Homo sapiens LETM2 (LETM1 domain-containing protein LETM2, mitochondrial)

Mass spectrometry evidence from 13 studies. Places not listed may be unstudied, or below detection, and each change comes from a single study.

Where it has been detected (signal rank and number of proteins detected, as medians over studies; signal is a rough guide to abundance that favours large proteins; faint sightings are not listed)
* sperm; rank 2400 of 6800 (2 studies)
* 1321N1 cells; rank 7500 of 11000 (1 study)

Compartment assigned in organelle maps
* mitochondrion; NCI-H1975 cells

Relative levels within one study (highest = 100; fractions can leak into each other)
* ALL-PO cells 100, TMD5 cells 92, TALL-104 cells 87, LC4-1 cells 85, down to MHH-CALL-4 cells 30
* fractions of neural stem cells: cytosol 100, whole 74, nucleus 25

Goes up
* human A375 melanoma cells; riboflavin-deficient vs 1 µM riboflavin medium, 96 h: 2-fold (n=5)
* human HEK cells with inducible His-tagged SPG7; doxycycline-induced SPG7 E409Q vs uninduced (DMSO): 1.6-fold (n=5)
* human HT-1080 fibrosarcoma cells; elesclomol with CuCl2 vs vehicle (DMSO): 1.3-fold (n=3)
* human JMSU1 bladder cancer cells; erdafitinib-resistant vs parental: 5.6-fold (n=3)
* human SH-SY5Y neuroblastoma cells; differentiated vs undifferentiated, wild type: 9.4-fold (n=3)

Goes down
* human MDA-MB-231 breast cancer cells; WEHI-092 (6 h) vs DMSO: 1.8-fold (n=5)
* human NCI-H1944 lung adenocarcinoma cells; IFN-γ (24 h) vs no IFN-γ, both with PTP4A1 siRNA: 1.5-fold (n=3)
* human NCI-H1944 lung adenocarcinoma cells; IFN-γ (48 h) vs no IFN-γ, both with PTP4A1 siRNA: 1.7-fold (n=3)
* human SH-SY5Y neuroblastoma cells; heterozygous USP7 knockout vs wild type, differentiated: 1.6-fold (n=3)

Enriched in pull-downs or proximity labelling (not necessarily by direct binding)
* anti-His pull-downs from human HEK293T Flp-In T-REx cells after DSP cross-linking and digitonin lysis; AFG3L2-His pull-down vs cells without His-tagged bait: 4.3-fold (n=4)
* anti-His pull-downs from human HEK293T Flp-In T-REx cells after DSP cross-linking and digitonin lysis; AFG3L2 E408Q-His pull-down vs cells without His-tagged bait: 3.9-fold (n=4)

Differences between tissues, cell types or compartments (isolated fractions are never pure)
* human neural stem cells; nucleus vs whole cell input: 2.8-fold lower (n=4)
* human neural stem cells; nucleus vs cytosol: 3.9-fold lower (n=4)